Title: PF3D7_0422200 (Erythrocyte membrane-associated antigen) in Plasmodium falciparum

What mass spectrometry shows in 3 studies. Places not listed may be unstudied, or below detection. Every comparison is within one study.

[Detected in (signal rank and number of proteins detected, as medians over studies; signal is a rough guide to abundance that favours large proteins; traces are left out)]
• gametocytes | no. 1600 of 4300 (1 study)
• cultured cells | no. 2000 of 4100 (1 study)
• asexual blood stage (Plasmodium falciparum with Homo sapiens) | no. 4100 of 5900 (1 study)

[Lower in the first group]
• GD1 knockout vs wild type, day 5 — Plasmodium falciparum gametocytes in cultured human red blood cells — 2× (n=5)

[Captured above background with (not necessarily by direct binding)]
• rapalog-induced miniTurbo recruitment to PfVPS13L1 vs no rapalog — streptavidin pull-downs from Plasmodium falciparum 3D7 blood-stage parasites expressing 2xFKBP-tagged PfVPS13L1 and FRB-miniTurbo — 4.5× (n=3)